# Eukaryotic translation initiation factor 3 subunit I (sum1), Schizosaccharomyces pombe

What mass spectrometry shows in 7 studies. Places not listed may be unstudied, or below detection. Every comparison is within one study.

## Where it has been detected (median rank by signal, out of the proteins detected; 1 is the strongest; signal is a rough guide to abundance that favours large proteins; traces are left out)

- cultured cells  rank 400 of 1800 (4 studies, 300 to 560)

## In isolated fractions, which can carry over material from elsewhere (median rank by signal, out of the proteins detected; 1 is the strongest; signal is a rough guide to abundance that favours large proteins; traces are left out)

- cultured cells, culture medium  rank 770 of 2800 (1 study)

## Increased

- culture medium of Schizosaccharomyces pombe cells grown in defined synthetic medium for 12 h | phosphate starvation for 12 h vs phosphate-replete medium | 1.7-fold (n=3)

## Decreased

- Schizosaccharomyces pombe whole-cell lysates | phosphate-free medium for 8 h vs before starvation | 1.6-fold
- Schizosaccharomyces pombe whole-cell lysates | phosphate-free medium for 12 h vs before starvation | 1.9-fold
- Schizosaccharomyces pombe whole-cell lysates | phosphate-free medium for 24 h vs before starvation | 2.4-fold

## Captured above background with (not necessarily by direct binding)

- anti-HA pull-downs from fission yeast cells | Ino80-3HA pull-down vs untagged control | 2-fold (n=3)